Title: Proteome of laser-microdissected striatal fiber tracts in control mice after unilateral carotid artery occlusion (1 to 262 of 1313)

Occluding one common carotid artery in mice produces a modest, chronic drop in blood flow to the brain on that side, mimicking asymptomatic carotid artery disease. These control mice carry a Cre-dependent IL-6 transgene but no astrocyte-specific Cre, so tamoxifen does not switch it on. Five days after occlusion, the fiber bundles crossing the striatum on the hypoperfused side, including the internal capsule and corticospinal tract, were laser-microdissected from frozen sections and analysed by label-free mass spectrometry.

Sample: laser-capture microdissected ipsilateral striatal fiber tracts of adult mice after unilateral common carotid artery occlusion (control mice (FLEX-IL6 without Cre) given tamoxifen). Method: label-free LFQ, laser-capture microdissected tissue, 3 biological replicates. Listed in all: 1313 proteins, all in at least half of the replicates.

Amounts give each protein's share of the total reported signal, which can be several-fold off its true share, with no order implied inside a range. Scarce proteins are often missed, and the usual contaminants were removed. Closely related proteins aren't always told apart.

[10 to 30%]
Mbp.

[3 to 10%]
Actin, cytoplasmic 2 (Actg1); 2',3'-cyclic-nucleotide 3'-phosphodiesterase (Cnp); Tubulin alpha-1A chain (Tuba1a/Tuba3a); Tubulin beta-4B chain (Tubb4b).

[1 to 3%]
Fructose-bisphosphate aldolase A (Aldoa); Sodium/potassium-transporting ATPase subunit alpha-3 (Atp1a3); Calmodulin (Calm1); Creatine kinase B-type (Ckb); Dihydropyrimidinase-related protein 2 (Dpysl2); Alpha-enolase (Eno1); Glyceraldehyde-3-phosphate dehydrogenase (Gapdh); Alpha-internexin (Ina); Neurofilament light polypeptide (Nefl); Neurofilament medium polypeptide (Nefm).

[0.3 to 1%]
Aconitate hydratase, mitochondrial (Aco2); Sodium/potassium-transporting ATPase subunit beta-1 (Atp1b1); ATP synthase F(1) complex subunit alpha, mitochondrial (Atp5f1a); ATP synthase F(1) complex catalytic subunit beta, mitochondrial (Atp5f1b); Brain acid soluble protein 1 (Basp1); Calcium/calmodulin-dependent protein kinase type II subunit alpha (Camk2a); Cofilin-1 (Cfl1); Clathrin heavy chain 1 (Cltc); Dynamin-1 (Dnm1); Gamma-enolase (Eno2); Glutamine synthetase (Glul); Glucose-6-phosphate isomerase (Gpi); Histone H2A type 1-H (H2ac12/H2ac15/Hist1h2af/…); Histone H2B type 1-F/J/L (H2bc7/H2bc12/Hist1h2bp/…); Histone H3.3 (H3-3a/H3-5); Histone H4 (H4c1); Heat shock cognate 71 kDa protein (Hspa8); L-lactate dehydrogenase B chain (Ldhb); Malate dehydrogenase, cytoplasmic (Mdh1); Malate dehydrogenase, mitochondrial (Mdh2).
Phosphoglycerate mutase 1 (Pgam1); Phosphoglycerate kinase 1 (Pgk1); Pyruvate kinase PKM (Pkm); Myelin proteolipid protein (Plp1); Peptidyl-prolyl cis-trans isomerase A (Ppia); Spectrin alpha chain, non-erythrocytic 1 (Sptan1); Spectrin beta chain, non-erythrocytic 1 (Sptbn1); Syntaxin-binding protein 1 (Stxbp1); Triosephosphate isomerase (Tpi1); Tubulin polymerization-promoting protein (Tppp); Tubulin beta-2A chain (Tubb2a); Tubulin beta-3 chain (Tubb3); Tubulin beta-4A chain (Tubb4a); Tubulin beta-5 chain (Tubb5); Ubiquitin-ribosomal protein eL40 fusion protein (Uba52/Rps27a/Ubb/…); Non-selective voltage-gated ion channel VDAC1 (Vdac1); 14-3-3 protein epsilon (Ywhae); 14-3-3 protein gamma (Ywhag); 14-3-3 protein zeta/delta (Ywhaz).

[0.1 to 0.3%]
Actin, alpha cardiac muscle 1 (Actc1/Acta2/Actg2); Fructose-bisphosphate aldolase C (Aldoc); Amyloid-beta precursor protein (App); Isoaspartyl peptidase/L-asparaginase (Asrgl1); Sodium/potassium-transporting ATPase subunit alpha-1 (Atp1a1); Sodium/potassium-transporting ATPase subunit alpha-2 (Atp1a2); ATP synthase peripheral stalk subunit d, mitochondrial (Atp5pd); V-type proton ATPase catalytic subunit A (Atp6v1a); V-type proton ATPase subunit B, brain isoform (Atp6v1b2); V-type proton ATPase subunit E 1 (Atp6v1e1); Breast carcinoma-amplified sequence 1 homolog (Bcas1); Carbonic anhydrase 2 (Ca2); Creatine kinase U-type, mitochondrial (Ckmt1); Cytochrome c oxidase subunit 5A, mitochondrial (Cox5a); Dihydropyrimidinase-related protein 1 (Crmp1); Cytochrome c, somatic (Cycs); Acyl-CoA-binding protein (Dbi); Cytoplasmic dynein 1 heavy chain 1 (Dync1h1); Elongation factor 1-alpha 2 (Eef1a2); Band 4.1-like protein 3 (Epb41l3); Neuromodulin (Gap43); Rab GDP dissociation inhibitor alpha (Gdi1); Glial fibrillary acidic protein (Gfap); Glutamate dehydrogenase 1, mitochondrial (Glud1); Nucleoside diphosphate kinase (Gm20390); Guanine nucleotide-binding protein G(o) subunit alpha (Gnao1); Guanine nucleotide-binding protein G(I)/G(S)/G(T) subunit beta-1 (Gnb1); Guanine nucleotide-binding protein G(I)/G(S)/G(T) subunit beta-2 (Gnb2).
Aspartate aminotransferase, cytoplasmic (Got1); Aspartate aminotransferase, mitochondrial (Got2); Glutathione S-transferase P 1 (Gstp1/Gstp2); Histone H1.2 (H1-2); Histone H1.4 (H1-4); Hemoglobin subunit alpha (Hba); Beta-globin (Hbb-bs); Hexokinase-1 (Hk1); Heat shock protein HSP 90-alpha (Hsp90aa1); Heat shock protein HSP 90-beta (Hsp90ab1); 60 kDa heat shock protein, mitochondrial (Hspd1); 10 kDa heat shock protein, mitochondrial (Hspe1); L-lactate dehydrogenase A chain (Ldha); Microtubule-associated protein 1A (Map1a); Microtubule-associated protein 1B (Map1b); Microtubule-associated protein 6 (Map6); Microtubule-associated protein tau (Mapt); Myelin-oligodendrocyte glycoprotein (Mog); Neural cell adhesion molecule 1 (Ncam1); Neurofilament heavy polypeptide (Nefh); Vesicle-fusing ATPase (Nsf); Protein kinase C and casein kinase substrate in neurons protein 1 (Pacsin1); Calmodulin regulator protein PCP4 (Pcp4); Phosphatidylethanolamine-binding protein 1 (Pebp1); Protein phosphatase 3 catalytic subunit alpha (Ppp3ca); Peroxiredoxin-5, mitochondrial (Prdx5); Peroxiredoxin-6 (Prdx6); Septin-5 (Septin5).
Septin-7 (Septin7); Endophilin-A1 (Sh3gl2); NAD-dependent protein deacetylase (Sirt2); Excitatory amino acid transporter 2 (Slc1a2); ADP/ATP translocase 1 (Slc25a4); Synaptosomal-associated protein 25 (Snap25); Alpha-synuclein (Snca); Superoxide dismutase [Cu-Zn] (Sod1); Stathmin (Stmn1); Syntaxin-1B (Stx1b); Synapsin-1 (Syn1); Synapsin-2 (Syn2); Synaptotagmin-1 (Syt1); Thy-1 membrane glycoprotein (Thy1); Transketolase (Tkt); Tubulin alpha-4A chain (Tuba4a); Ubiquitin carboxyl-terminal hydrolase isozyme L1 (Uchl1); Cytochrome b-c1 complex subunit 2, mitochondrial (Uqcrc2); Vimentin (Vim); 14-3-3 protein beta/alpha (Ywhab); 14-3-3 protein theta (Ywhaq).

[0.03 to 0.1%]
4-aminobutyrate aminotransferase, mitochondrial (Abat); Acetyl-CoA acetyltransferase, mitochondrial (Acat1); Cytosolic acyl coenzyme A thioester hydrolase (Acot7); F-actin cross-linking protein (Actn1); Adenylate kinase isoenzyme 1 (Ak1); A-kinase anchor protein 5 (Akap5); Amphiphysin (Amph); Ankyrin-2 (Ank2); AP-2 complex subunit alpha-1 (Ap2a1); AP-2 complex subunit alpha-2 (Ap2a2); AP-2 complex subunit beta (Ap2b1); AP-2 complex subunit mu (Ap2m1); Apolipoprotein E (Apoe); Rho GDP-dissociation inhibitor 1 (Arhgdia).
Sarcoplasmic/endoplasmic reticulum calcium ATPase 2 (Atp2a2); Plasma membrane calcium-transporting ATPase 1 (Atp2b1); Plasma membrane calcium-transporting ATPase 2 (Atp2b2); ATP synthase F(1) complex subunit gamma, mitochondrial (Atp5f1c); ATPase inhibitor, mitochondrial (Atp5if1); ATP synthase F(0) complex subunit e, mitochondrial (Atp5me); ATP synthase peripheral stalk subunit b, mitochondrial (Atp5pb); ATP synthase peripheral stalk subunit F6, mitochondrial (Atp5pf); ATP synthase peripheral stalk subunit OSCP, mitochondrial (Atp5po); V-type proton ATPase 116 kDa subunit a 1 (Atp6v0a1); V-type proton ATPase subunit G 2 (Atp6v1g2); V-type proton ATPase subunit H (Atp6v1h); Myc box-dependent-interacting protein 1 (Bin1); Calcium/calmodulin-dependent protein kinase type II subunit beta (Camk2b).
Adenylyl cyclase-associated protein 1 (Cap1); Carbonyl reductase [NADPH] 1 (Cbr1); Cell cycle exit and neuronal differentiation protein 1 (Cend1); Clathrin light chain B (Cltb); Contactin-1 (Cntn1); Cytochrome c oxidase subunit 4 isoform 1, mitochondrial (Cox4i1); Cytochrome c oxidase subunit 5B, mitochondrial (Cox5b); Cytochrome c oxidase subunit 6B1 (Cox6b1); Cytochrome c oxidase subunit 6C (Cox6c); Ketimine reductase mu-crystallin (Crym); Citrate synthase, mitochondrial (Cs); N(G),N(G)-dimethylarginine dimethylaminohydrolase 1 (Ddah1); Dihydrolipoyllysine-residue acetyltransferase component of pyruvate dehydrogenase complex, mitochondrial (Dlat); Dihydrolipoyl dehydrogenase, mitochondrial (Dld).
Dihydropyrimidinase-related protein 3 (Dpysl3); Destrin (Dstn); Dynein light chain 2, cytoplasmic (Dynll2); Elongation factor 1-alpha 1 (Eef1a1); Elongation factor 2 (Eef2); EF-hand domain-containing protein D2 (Efhd2); Fumarate hydratase, mitochondrial (Fh); Peptidyl-prolyl cis-trans isomerase FKBP1A (Fkbp1a); Fascin (Fscn1); Guanine deaminase (Gda); Rab GDP dissociation inhibitor beta (Gdi2); Guanine nucleotide-binding protein G(I)/G(S)/G(O) subunit gamma-7 (Gng7); Neuronal membrane glycoprotein M6-a (Gpm6a); Glutathione S-transferase Mu 1 (Gstm1).
Histone H1.0 (H1-0); Heterogeneous nuclear ribonucleoproteins A2/B1 (Hnrnpa2b1); Heterogeneous nuclear ribonucleoprotein A3 (Hnrnpa3); Neuron-specific calcium-binding protein hippocalcin (Hpca); Heat shock 70 kDa protein 12A (Hspa12a); Heat shock 70 kDa protein 4 (Hspa4); Stress-70 protein, mitochondrial (Hspa9); Isocitrate dehydrogenase [NAD] subunit alpha, mitochondrial (Idh3a); Isocitrate dehydrogenase (Idh3b); Immunoglobulin superfamily member 8 (Igsf8); MICOS complex subunit Mic60 (Immt); Myelin-associated glycoprotein (Mag); Microtubule-associated protein 2 (Map2); Dual specificity mitogen-activated protein kinase kinase 1 (Map2k1).
Myristoylated alanine-rich C-kinase substrate (Marcks); Myelin-associated oligodendrocyte basic protein (Mobp); Myosin-10 (Myh10); Unconventional myosin-Va (Myo5a); Beta-soluble NSF attachment protein (Napb); Cytochrome c oxidase subunit NDUFA4 (Ndufa4); Neuroplastin (Nptn); Neurogranin (Nrgn); Succinyl-CoA:3-ketoacid coenzyme A transferase 1, mitochondrial (Oxct1); Parkinson disease protein 7 homolog (Park7); Pyruvate dehydrogenase E1 component subunit beta, mitochondrial (Pdhb); Protein disulfide-isomerase A3 (Pdia3); Pyridoxal kinase (Pdxk); ATP-dependent 6-phosphofructokinase, muscle type (Pfkm).
ATP-dependent 6-phosphofructokinase, platelet type (Pfkp); Profilin-1 (Pfn1); Profilin-2 (Pfn2); D-3-phosphoglycerate dehydrogenase (Phgdh); Protein phosphatase 1 regulatory subunit 1B (Ppp1r1b); Serine/threonine-protein phosphatase 2A 65 kDa regulatory subunit A alpha isoform (Ppp2r1a); Calcineurin subunit B type 1 (Ppp3r1); Peroxiredoxin-1 (Prdx1); Peroxiredoxin-2 (Prdx2); Protein kinase C beta type (Prkcb); Prosaposin (Psap); Phosphoserine aminotransferase (Psat1); Prothymosin alpha (Ptma); Dihydropteridine reductase (Qdpr).
Ras-related protein Rab-3A (Rab3a); Ras-related C3 botulinum toxin substrate 1 (Rac1/Rac3/Rac2); Ras-related protein Rap-1b (Rap1b); Reticulon-1 (Rtn1); Septin-11 (Septin11); Neuronal-specific septin-3 (Septin3); Septin-8 (Septin8); 14-3-3 protein sigma (Sfn); Mitochondrial 2-oxoglutarate/malate carrier protein (Slc25a11); Solute carrier family 25 member 3 (Slc25a3); ADP/ATP translocase 2 (Slc25a5); Clathrin coat assembly protein AP180 (Snap91); Beta-synuclein (Sncb); Superoxide dismutase [Mn], mitochondrial (Sod2).
Stress-induced-phosphoprotein 1 (Stip1); Syntaxin-1A (Stx1a); Succinate--CoA ligase [ADP-forming] subunit beta, mitochondrial (Sucla2); Transgelin-3 (Tagln3); Thymosin beta-4 (Tmsb4x); Mitochondrial import receptor subunit TOM70 (Tomm70); Tropomyosin 1, alpha (Tpm1); Tropomyosin 3, gamma (Tpm3); Tubulin polymerization-promoting protein family member 3 (Tppp3); Tubulin alpha-1B chain (Tuba1b); Ubiquitin-like modifier-activating enzyme 1 (Uba1); Cytochrome b-c1 complex subunit 7 (Uqcrb); Cytochrome b-c1 complex subunit 1, mitochondrial (Uqcrc1); Vesicle-associated membrane protein 2 (Vamp2).
Transitional endoplasmic reticulum ATPase (Vcp); Non-selective voltage-gated ion channel VDAC2 (Vdac2); Visinin-like protein 1 (Vsnl1); WD repeat-containing protein 1 (Wdr1); 14-3-3 protein eta (Ywhah).

Myelin basic protein is by far the most abundant protein. The myelin enzyme Cnp and the neurofilament subunits Nefm and Nefl, together with alpha-internexin, also rank near the top, and Plp1 is further down the list, as expected for bundles of myelinated axons. Fewer proteins were quantified than in cortex samples, possibly because the dissected fiber tracts yielded little material.